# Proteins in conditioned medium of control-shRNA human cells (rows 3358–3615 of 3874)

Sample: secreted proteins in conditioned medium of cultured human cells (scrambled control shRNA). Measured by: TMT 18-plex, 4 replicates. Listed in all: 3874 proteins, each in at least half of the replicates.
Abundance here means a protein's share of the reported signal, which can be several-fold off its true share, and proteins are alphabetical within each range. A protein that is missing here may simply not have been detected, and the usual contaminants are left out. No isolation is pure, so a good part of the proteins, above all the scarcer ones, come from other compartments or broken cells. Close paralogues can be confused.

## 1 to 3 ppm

| gene name | protein name | usual location |
| --- | --- | --- |
| ACBD6 | Acyl-CoA-binding domain-containing protein 6 | cytoplasm and nucleus |
| ACSL4 | Long-chain-fatty-acid--CoA ligase 4 | mitochondrion and peroxisome |
| AFG3L2 | Mitochondrial inner membrane m-AAA protease component AFG3L2 | mitochondrion |
| AHCTF1 | Protein ELYS | cytoplasm and nucleus |
| AKAP9 | A-kinase anchor protein 9 | Golgi and cytoplasm |
| AMPD3 | AMP deaminase 3 |  |
| ANAPC7 | Anaphase-promoting complex subunit 7 | cytoplasm and cytoskeleton |
| ANK1 | Ankyrin-1 | cytoplasm and cytoskeleton |
| ANK3 | Ankyrin-3 | cytoplasm and cytoskeleton |
| ANKRD13A | Ankyrin repeat domain-containing protein 13A | cell membrane and late endosome |
| AP1S2 | AP-1 complex subunit sigma-2 | Golgi and cytoplasmic vesicle membrane |
| ARHGEF28 | Rho guanine nucleotide exchange factor 28 | cytoplasm and cell membrane |
| ASS1 | Argininosuccinate synthase | cytoplasm and cytosol |
| ATG3 | Ubiquitin-like-conjugating enzyme ATG3 | cytoplasm |
| ATP2B4 | Plasma membrane calcium-transporting ATPase 4 | cell membrane and cell projection |
| B3GNT7 | UDP-GlcNAc:betaGal beta-1,3-N-acetylglucosaminyltransferase 7 | Golgi |
| B3GNTL1 | Queuosine-tRNA galactosyltransferase | cytoplasm |
| BAIAP2L1 | BAR/IMD domain-containing adapter protein 2-like 1 | cytoplasm and cytoskeleton |
| BIRC6 | Dual E2 ubiquitin-conjugating enzyme/E3 ubiquitin-protein ligase BIRC6 | Golgi and endosome |
| BMP4 | Bone morphogenetic protein 4 | secreted and extracellular space |
| BTAF1 | TATA-binding protein-associated factor 172 | nucleus |
| CA12 | Carbonic anhydrase 12 | membrane and cell membrane |
| CARNMT1 | Carnosine N-methyltransferase | cytoplasm and cytosol |
| CCNC | Cyclin-C | nucleus |
| CCNK | Cyclin-K | nucleus |
| CD274 | Programmed cell death 1 ligand 1 | cell membrane and early endosome membrane |
| CD99L2 | CD99 antigen-like protein 2 | cell membrane and cell junction |
| CDK11B | Cyclin-dependent kinase 11B | cytoplasm and nucleus |
| CDK12 | Cyclin-dependent kinase 12 | nucleus |
| CDKN2C | Cyclin-dependent kinase 4 inhibitor C |  |
| CDR2L | Cerebellar degeneration-related protein 2-like |  |
| CELF1 | CUGBP Elav-like family member 1 | nucleus and cytoplasm |
| CEP350 | Centrosome-associated protein 350 | cytoplasm and cytoskeleton |
| CEP55 | Centrosomal protein of 55 kDa | cytoplasm and cytoskeleton |
| CGN | Cingulin | cell junction and tight junction |
| CHD1 | Chromodomain-helicase-DNA-binding protein 1 | nucleus and cytoplasm |
| CHURC1 | Protein Churchill |  |
| CLDND1 | Claudin domain-containing protein 1 | cell junction and tight junction |
| CLPB | Mitochondrial disaggregase | mitochondrion |
| CNOT10 | CCR4-NOT transcription complex subunit 10 | cytoplasm and nucleus |
| COG1 | Conserved oligomeric Golgi complex subunit 1 | Golgi |
| COG6 | Conserved oligomeric Golgi complex subunit 6 | Golgi |
| COL5A2 | Collagen alpha-2(V) chain | secreted and extracellular space |
| COMMD9 | COMM domain-containing protein 9 | nucleus and cytoplasmic vesicle |
| COPS8 | COP9 signalosome complex subunit 8 | cytoplasm and nucleus |
| CREG1 | Protein CREG1 | secreted |
| CRYL1 | Lambda-crystallin homolog | cytoplasm |
| CTR9 | RNA polymerase-associated protein CTR9 homolog | nucleus |
| CWC22 | Pre-mRNA-splicing factor CWC22 homolog | nucleus |
| CYB5R3 | NADH-cytochrome b5 reductase 3 | endoplasmic reticulum and mitochondrion |
| DCAF11 | DDB1- and CUL4-associated factor 11 |  |
| DDA1 | DET1- and DDB1-associated protein 1 |  |
| DDB2 | DNA damage-binding protein 2 | nucleus and chromosome |
| DDX18 | ATP-dependent RNA helicase DDX18 | nucleus and nucleolus |
| DDX41 | Probable ATP-dependent RNA helicase DDX41 | nucleus and cytoplasm |
| DECR1 | 2,4-dienoyl-CoA reductase [(3E)-enoyl-CoA-producing], mitochondrial | mitochondrion |
| DGLUCY | D-glutamate cyclase, mitochondrial | mitochondrion |
| DHX30 | ATP-dependent RNA helicase DHX30 | cytoplasm and mitochondrion |
| DIS3L2 | DIS3-like exonuclease 2 | cytoplasm and p-body |
| DOCK10 | Dedicator of cytokinesis protein 10 | nucleus and cytoplasm |
| DOCK4 | Dedicator of cytokinesis protein 4 | cell membrane and cell projection |
| EAPP | E2F-associated phosphoprotein | cytoplasm and nucleus |
| EDC3 | Enhancer of mRNA-decapping protein 3 | cytoplasm and p-body |
| EIF2AK4 | eIF-2-alpha kinase GCN2 | cytoplasm |
| ERCC3 | General transcription and DNA repair factor IIH helicase/translocase subunit XPB | nucleus |
| ERRFI1 | ERBB receptor feedback inhibitor 1 | cytoplasm and cell membrane |
| EXOC8 | Exocyst complex component 8 | cytoplasm and perinuclear region |
| FAM114A2 | Protein FAM114A2 |  |
| FAT4 | Protocadherin Fat 4 | membrane |
| FBLIM1 | Filamin-binding LIM protein 1 | cell junction and focal adhesion |
| FBXO2 | F-box only protein 2 | cytoplasm and microsome membrane |
| FHIP2A | FHF complex subunit HOOK interacting protein 2A |  |
| FHOD1 | FH1/FH2 domain-containing protein 1 | cytoplasm and cytoskeleton |
| FKBPL | FK506-binding protein-like |  |
| FLOT1 | Flotillin-1 | cell membrane and endosome |
| FLOT2 | Flotillin-2 | cell membrane and membrane |
| FN3K | Fructosamine-3-kinase |  |
| FNBP4 | Formin-binding protein 4 |  |
| FNTB | Protein farnesyltransferase subunit beta |  |
| FRMD6 | FERM domain-containing protein 6 | cytoplasm and cell membrane |
| GABPB1 | GA-binding protein subunit beta-1 | nucleus |
| GAK | Cyclin-G-associated kinase | cytoplasm and perinuclear region |
| GALNT3 | Polypeptide N-acetylgalactosaminyltransferase 3 | Golgi |
| GAN | Gigaxonin | cytoplasm and cytoskeleton |
| GANC | Neutral alpha-glucosidase C |  |
| GATAD2B | Transcriptional repressor p66-beta | nucleus and chromosome |
| GEMIN2 | Gem-associated protein 2 | nucleus and gem |
| GLYR1 | Cytokine-like nuclear factor N-PAC | nucleus and chromosome |
| GMNN | Geminin | cytoplasm and nucleus |
| GNL3 | Guanine nucleotide-binding protein-like 3 | nucleus and nucleolus |
| GPN1 | GPN-loop GTPase 1 | cytoplasm and nucleus |
| H6PD | GDH/6PGL endoplasmic bifunctional protein | endoplasmic reticulum |
| HDAC3 | Histone deacetylase 3 | nucleus and chromosome |
| HEG1 | Protein HEG homolog 1 | cell membrane and cell junction |
| HHIP | Hedgehog-interacting protein | cell membrane and secreted |
| HLCS | Biotin--protein ligase | cytoplasm and mitochondrion |
| HMBOX1 | Homeobox-containing protein 1 | nucleus and cytoplasm |
| HMG20A | High mobility group protein 20A | nucleus |
| IBA57 | Iron-sulfur cluster assembly factor IBA57, mitochondrial | mitochondrion |
| IMPA2 | Inositol monophosphatase 2 | cytoplasm |
| IMPACT | Protein IMPACT | cytoplasm |
| IQSEC2 | IQ motif and SEC7 domain-containing protein 2 | cytoplasm |
| IREB2 | Iron-responsive element-binding protein 2 | cytoplasm |
| IRF2BP2 | Interferon regulatory factor 2-binding protein 2 | cytoplasm and nucleus |
| IRS2 | Insulin receptor substrate 2 | cytoplasm and cytosol |
| ISG20 | Interferon-stimulated gene 20 kDa protein | nucleus and nucleolus |
| ITGB5 | Integrin beta-5 | cell membrane |
| KAT7 | Histone acetyltransferase KAT7 | nucleus and chromosome |
| KATNA1 | Katanin p60 ATPase-containing subunit A1 | cytoplasm and midbody |
| KATNB1 | Katanin p80 WD40 repeat-containing subunit B1 | cytoplasm and cytoskeleton |
| KCMF1 | E3 ubiquitin-protein ligase KCMF1 | cytoplasm and late endosome |
| KCT2 | Keratinocyte-associated transmembrane protein 2 | membrane |
| KEAP1 | Kelch-like ECH-associated protein 1 | cytoplasm and nucleus |
| KIF1C | Kinesin-like protein KIF1C | cytoplasm and cytoskeleton |
| KIF3B | Kinesin-like protein KIF3B | cytoplasm and cytoskeleton |
| KIFC1 | Kinesin-like protein KIFC1 | nucleus and cytoplasm |
| LACTB | Serine beta-lactamase-like protein LACTB, mitochondrial | mitochondrion |
| LARP4 | La-related protein 4 | cytoplasm and stress granule |
| LPP | Lipoma-preferred partner | nucleus and cytoplasm |
| LYSMD2 | LysM and putative peptidoglycan-binding domain-containing protein 2 |  |
| MAGEC2 | Melanoma-associated antigen C2 | cytoplasm and nucleus |
| MALT1 | Mucosa-associated lymphoid tissue lymphoma translocation protein 1 | cytoplasm and perinuclear region |
| MAN1A2 | Mannosyl-oligosaccharide 1,2-alpha-mannosidase IB | Golgi |
| MAN2C1 | Alpha-mannosidase 2C1 | cytoplasm |
| MAPDA | N6-Methyl-AMP deaminase |  |
| MECP2 | Methyl-CpG-binding protein 2 | nucleus |
| MEGF10 | Multiple epidermal growth factor-like domains protein 10 | cell membrane and cell projection |
| MERTK | Tyrosine-protein kinase Mer | cell membrane |
| METAP1 | Methionine aminopeptidase 1 | cytoplasm |
| METTL2B | tRNA N(3)-cytidine methyltransferase METTL2B | cytoplasm |
| MGME1 | Mitochondrial genome maintenance exonuclease 1 | mitochondrion |
| MKRN2 | E3 ubiquitin-protein ligase makorin-2 | cytoplasm and nucleus |
| MMP3 | Stromelysin-1 | secreted and extracellular space |
| MPHOSPH10 | U3 small nucleolar ribonucleoprotein protein MPP10 | nucleus and nucleolus |
| MSH6 | DNA mismatch repair protein Msh6 | nucleus and chromosome |
| MT1F | Metallothionein-1F |  |
| MTRR | Methionine synthase reductase | cytoplasm |
| MVB12A | Multivesicular body subunit 12A | cytoplasm and nucleus |
| MYBBP1A | Myb-binding protein 1A | cytoplasm and nucleus |
| MYCBP2 | E3 ubiquitin-protein ligase MYCBP2 | nucleus and cell projection |
| NADK | NAD kinase |  |
| NADSYN1 | Glutamine-dependent NAD(+) synthetase |  |
| NDC80 | Kinetochore protein NDC80 homolog | nucleus and chromosome |
| NDUFAF2 | NADH dehydrogenase [ubiquinone] 1 alpha subcomplex assembly factor 2 | mitochondrion |
| NDUFS4 | NADH dehydrogenase [ubiquinone] iron-sulfur protein 4, mitochondrial | mitochondrion |
| NIFK | MKI67 FHA domain-interacting nucleolar phosphoprotein | nucleus and nucleolus |
| NIP7 | 60S ribosome subunit biogenesis protein NIP7 homolog | nucleus and nucleolus |
| NMD3 | 60S ribosomal export protein NMD3 | cytoplasm and nucleus |
| NNMT | Nicotinamide N-methyltransferase | cytoplasm |
| NOC2L | Nucleolar complex protein 2 homolog | nucleus and nucleoplasm |
| NR3C1 | Glucocorticoid receptor | cytoplasm and nucleus |
| NRBP1 | Nuclear receptor-binding protein | cytoplasm and cell cortex |
| NUP155 | Nuclear pore complex protein Nup155 | nucleus and nuclear pore complex |
| NUP43 | Nucleoporin Nup43 | chromosome and centromere |
| OCLN | Occludin | cell membrane and cell junction |
| OSBPL9 | Oxysterol-binding protein-related protein 9 | late endosome membrane and Golgi |
| OTUB2 | Ubiquitin thioesterase OTUB2 |  |
| PANK2 | Pantothenate kinase 2, mitochondrial | mitochondrion and nucleus |
| PCDH1 | Protocadherin-1 | cell junction and cell membrane |
| PCDHGB1 | Protocadherin gamma-B1 | cell membrane |
| PCDHGB2 | Protocadherin gamma-B2 | cell membrane |
| PEX19 | Peroxisomal biogenesis factor 19 | cytoplasm and peroxisome |
| PHF3 | PHD finger protein 3 |  |
| PHKB | Phosphorylase b kinase regulatory subunit beta | cell membrane |
| PIK3R1 | Phosphatidylinositol 3-kinase regulatory subunit alpha |  |
| POLD2 | DNA polymerase delta subunit 2 | nucleus |
| POLR1F | DNA-directed RNA polymerase I subunit RPA43 | nucleus and nucleolus |
| POLR2C | DNA-directed RNA polymerase II subunit RPB3 | nucleus |
| PPP2R3A | Serine/threonine-protein phosphatase 2A regulatory subunit B'' subunit alpha |  |
| PPP2R5E | Serine/threonine-protein phosphatase 2A 56 kDa regulatory subunit epsilon isoform | cytoplasm |
| PPP4R1 | Serine/threonine-protein phosphatase 4 regulatory subunit 1 |  |
| PSMB10 | Proteasome subunit beta type-10 | cytoplasm and nucleus |
| PSMG4 | Proteasome assembly chaperone 4 |  |
| PTMA | Prothymosin alpha | nucleus |
| PUS3 | tRNA pseudouridine(38/39) synthase | nucleus |
| RAB11FIP5 | Rab11 family-interacting protein 5 | cytoplasm and recycling endosome membrane |
| RAB27B | Ras-related protein Rab-27B | membrane and late endosome |
| RAD21 | Double-strand-break repair protein rad21 homolog | nucleus and chromosome |
| RASA2 | Ras GTPase-activating protein 2 | cytoplasm and perinuclear region |
| RELCH | RAB11-binding protein RELCH | recycling endosome and Golgi |
| RFTN1 | Raftlin | cell membrane and cytoplasm |
| RILPL1 | RILP-like protein 1 | cytoplasm and cytosol |
| RIOX1 | Ribosomal oxygenase 1 | nucleus and nucleolus |
| RIPK2 | Receptor-interacting serine/threonine-protein kinase 2 | cytoplasm and cell membrane |
| RLIG1 | RNA ligase 1 |  |
| RNF113A | E3 ubiquitin-protein ligase RNF113A | nucleus |
| RNF149 | E3 ubiquitin-protein ligase RNF149 | membrane |
| ROBO2 | Roundabout homolog 2 | membrane |
| RPS6KB1 | Ribosomal protein S6 kinase beta-1 | synapse and synaptosome |
| RRP15 | RRP15-like protein |  |
| RSL24D1 | Probable ribosome biogenesis protein RLP24 | nucleus and nucleolus |
| RTN3 | Reticulon-3 | endoplasmic reticulum and Golgi |
| S100A3 | Protein S100-A3 | cytoplasm |
| SARDH | Sarcosine dehydrogenase, mitochondrial | mitochondrion |
| SCYL2 | SCY1-like protein 2 | cytoplasmic vesicle and clathrin-coated vesicle |
| SECTM1 | Secreted and transmembrane protein 1 | cell membrane and secreted |
| SEMA3B | Semaphorin-3B | secreted and endoplasmic reticulum |
| SH3BP5L | SH3 domain-binding protein 5-like |  |
| SHC1 | SHC-transforming protein 1 | cytoplasm and cell junction |
| SIN3A | Paired amphipathic helix protein Sin3a | nucleus and nucleolus |
| SIRT2 | NAD-dependent protein deacetylase sirtuin-2 | nucleus and cytoplasm |
| SMCHD1 | Structural maintenance of chromosomes flexible hinge domain-containing protein 1 | chromosome |
| SMG8 | Nonsense-mediated mRNA decay factor SMG8 |  |
| SMYD2 | N-lysine methyltransferase SMYD2 | cytoplasm and cytosol |
| SNUPN | Snurportin-1 | nucleus and cytoplasm |
| SNX4 | Sorting nexin-4 | early endosome membrane |
| SPARC | SPARC | secreted and extracellular space |
| SPC24 | Kinetochore protein Spc24 | nucleus and chromosome |
| SPTY2D1 | Protein SPT2 homolog | nucleus and nucleolus |
| SRP19 | Signal recognition particle 19 kDa protein | cytoplasm and nucleus |
| SSU72 | RNA polymerase II subunit A C-terminal domain phosphatase SSU72 | nucleus and cytoplasm |
| STX10 | Syntaxin-10 | Golgi |
| STX5 | Syntaxin-5 | endoplasmic reticulum and Golgi |
| SUOX | Sulfite oxidase, mitochondrial | mitochondrion |
| SURF6 | Surfeit locus protein 6 | nucleus and nucleoplasm |
| TBC1D15 | TBC1 domain family member 15 | cytoplasm |
| TBC1D5 | TBC1 domain family member 5 | endosome membrane and cytoplasmic vesicle |
| TFF2 | Trefoil factor 2 | secreted |
| TFPI2 | Tissue factor pathway inhibitor 2 | secreted |
| THAP12 | 52 kDa repressor of the inhibitor of the protein kinase |  |
| THBD | Thrombomodulin | membrane |
| TIMM50 | Mitochondrial import inner membrane translocase subunit TIM50 | mitochondrion and nucleus |
| TMED10 | Transmembrane emp24 domain-containing protein 10 | endoplasmic reticulum and Golgi |
| TMEM237 | Transmembrane protein 237 | membrane and cell projection |
| TNFRSF1B | Tumor necrosis factor receptor superfamily member 1B | cell membrane and secreted |
| TOMM20 | Mitochondrial import receptor subunit TOM20 homolog | mitochondrion |
| TOX4 | TOX high mobility group box family member 4 | nucleus and chromosome |
| TRADD | Tumor necrosis factor receptor type 1-associated DEATH domain protein | nucleus and cytoplasm |
| TRAF6 | TNF receptor-associated factor 6 | cytoplasm and cell cortex |
| TRAPPC6B | Trafficking protein particle complex subunit 6B | Golgi and endoplasmic reticulum |
| TRIM24 | Transcription intermediary factor 1-alpha | nucleus and cytoplasm |
| TRIM47 | E3 ubiquitin-protein ligase TRIM47 | cytoplasm and nucleus |
| TRIO | Triple functional domain protein | cytoplasm and cell projection |
| TRMT61A | tRNA (adenine(58)-N(1))-methyltransferase catalytic subunit TRMT61A | nucleus |
| TSPAN15 | Tetraspanin-15 | cell membrane and late endosome membrane |
| TTC39C | Tetratricopeptide repeat protein 39C |  |
| TUBGCP2 | Gamma-tubulin complex component 2 | cytoplasm and cytoskeleton |
| TXLNG | Gamma-taxilin | nucleus and cytoplasm |
| UBE2E2 | Ubiquitin-conjugating enzyme E2 E2 |  |
| UBE4A | Ubiquitin conjugation factor E4 A | cytoplasm |
| UBE4B | Ubiquitin conjugation factor E4 B | cytoplasm and nucleus |
| USP19 | Ubiquitin carboxyl-terminal hydrolase 19 | endoplasmic reticulum |
| VAC14 | Protein VAC14 homolog | endosome membrane and microsome membrane |
| VAMP7 | Vesicle-associated membrane protein 7 | cytoplasmic vesicle and secretory vesicle membrane |
| VAV2 | Guanine nucleotide exchange factor VAV2 |  |
| VCPIP1 | Deubiquitinating protein VCPIP1 | nucleus and cytoplasm |
| VPS52 | Vacuolar protein sorting-associated protein 52 homolog | Golgi and endosome membrane |
| VPS53 | Vacuolar protein sorting-associated protein 53 homolog | Golgi and endosome membrane |
| WDR4 | tRNA (guanine-N(7)-)-methyltransferase non-catalytic subunit WDR4 | nucleus and chromosome |
| WDR83 | WD repeat domain-containing protein 83 | cytoplasm and lysosome |
| XAB2 | Pre-mRNA-splicing factor SYF1 | nucleus |
| XYLB | Xylulose kinase |  |
| YME1L1 | ATP-dependent zinc metalloprotease YME1L1 | mitochondrion |
| ZC3H18 | Zinc finger CCCH domain-containing protein 18 | nucleus |
| ZFYVE16 | Zinc finger FYVE domain-containing protein 16 | cytoplasm and early endosome membrane |
| ZNF330 | Zinc finger protein 330 | nucleus and nucleolus |
| ZNRF2 | E3 ubiquitin-protein ligase ZNRF2 | endosome membrane and lysosome |
| ZWILCH | Protein zwilch homolog | chromosome and centromere |